Carnitine O-acetyltransferase (CRAT), Canis lupus

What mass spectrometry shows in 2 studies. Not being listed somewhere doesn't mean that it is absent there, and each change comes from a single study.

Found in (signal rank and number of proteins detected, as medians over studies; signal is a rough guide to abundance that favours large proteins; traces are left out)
endothelial colony-forming cells | #3100 of 7200 (1 study)

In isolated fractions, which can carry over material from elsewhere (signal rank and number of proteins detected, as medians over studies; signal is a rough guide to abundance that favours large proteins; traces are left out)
distal colon, mucus | #860 of 3600 (1 study)
cecum, mucus | #760 of 2700 (1 study)
ileum, mucus | #910 of 3100 (1 study)